**Phosphoribosylaminoimidazole carboxylase (ADE2), Cryptococcus neoformans [P0C017]**

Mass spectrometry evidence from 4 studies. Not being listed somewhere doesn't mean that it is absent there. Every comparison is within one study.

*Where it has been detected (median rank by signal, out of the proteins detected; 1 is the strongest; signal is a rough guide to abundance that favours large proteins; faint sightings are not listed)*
cultured cells | no. 600 of 2700 (3 studies, 440 to 790)
macrophages (Mus musculus with Cryptococcus neoformans) | no. 3000 of 6400 (1 study)

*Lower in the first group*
Cryptococcus neoformans KN99 cells; DMEM at 37°C and 5% CO2 vs YPD at 30°C, wild type: 1.5× (n=4)